Trypanosoma brucei vesicle-associated membrane protein, putative (Tb927.5.3560)

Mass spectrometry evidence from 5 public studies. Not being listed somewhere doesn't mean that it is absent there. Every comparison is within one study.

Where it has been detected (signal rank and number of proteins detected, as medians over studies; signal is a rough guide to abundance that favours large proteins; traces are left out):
bloodstream form — #630 of 3900 (1 study)
cultured cells — #940 of 3700 (4 studies, 520 to 2700)

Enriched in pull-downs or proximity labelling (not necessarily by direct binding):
CARP3-BirA* proximity labelling vs control [streptavidin pull-downs from Trypanosoma brucei bloodstream forms]: 14x (n=3)